VIT_06s0004g00360, Large ribosomal subunit protein uL4 C-terminal domain-containing protein in Vitis vinifera

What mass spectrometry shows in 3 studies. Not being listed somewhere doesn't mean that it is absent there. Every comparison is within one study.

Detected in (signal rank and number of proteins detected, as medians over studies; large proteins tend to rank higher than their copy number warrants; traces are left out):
• leaf petiole (Vitis vinifera with Grapevine red blotch virus) | no. 160 of 4000 (1 study)
• leaf petiole | no. 170 of 3900 (1 study)
• young leaf (Vitis vinifera with Grapevine red blotch virus) | no. 400 of 2400 (1 study)
• young leaf | no. 440 of 2400 (1 study)
• leaf (Vitis vinifera with Grapevine red blotch virus) | no. 520 of 3000 (1 study)
• berry mesocarp | no. 390 of 1400 (1 study)
• leaf | no. 650 of 2900 (1 study)
• berry skin | no. 630 of 1000 (1 study)
• berry skin (Vitis vinifera with Vitis berlandieri with Vitis riparia) | no. 640 of 1000 (1 study)

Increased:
• berry mesocarp of Niagara Rosada grapevine | veraison vs pre-veraison | 1.8× (n=3)

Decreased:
• berry mesocarp of Niagara Rosada grapevine | post-veraison vs veraison | 1.9× (n=3)